## Human blood plasma from patients with metastatic cutaneous melanoma before and after the first cycle of anti-PD-1 therapy

Plasma was collected from patients with stage IV cutaneous melanoma before starting anti-PD-1 immune checkpoint therapy and again after the first treatment cycle, just before the second. Anti-PD-1 antibodies such as nivolumab block the PD-1 receptor on T cells, releasing an inhibitory brake on anti-tumour immune responses. The plasma was depleted of fourteen highly abundant proteins and analysed by TMT-labelled proteomics with isoelectric focusing fractionation to reach low-abundance proteins.

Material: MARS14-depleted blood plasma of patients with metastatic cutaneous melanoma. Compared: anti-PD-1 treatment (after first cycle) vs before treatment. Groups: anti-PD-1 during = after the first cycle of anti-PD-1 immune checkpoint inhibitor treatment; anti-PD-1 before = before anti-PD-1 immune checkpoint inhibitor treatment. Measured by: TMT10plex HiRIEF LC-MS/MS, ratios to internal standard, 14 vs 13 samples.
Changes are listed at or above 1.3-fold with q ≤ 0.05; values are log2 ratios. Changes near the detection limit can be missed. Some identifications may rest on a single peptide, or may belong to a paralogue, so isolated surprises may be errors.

Of 1146 proteins compared, 1 was higher and none lower in “anti-PD-1 during” than in “anti-PD-1 before”.

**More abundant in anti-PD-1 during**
PDCD1 (programmed cell death 1) [ENSP00000340808.3] — +2.0

Programmed cell death 1 (PD-1), the target of the therapeutic antibody, is about four-fold higher in plasma during treatment. Because the drug binds PD-1 directly, the rise may partly reflect soluble PD-1 held in circulation as antibody complexes as well as T-cell activation, so it should not be read simply as more PD-1 production.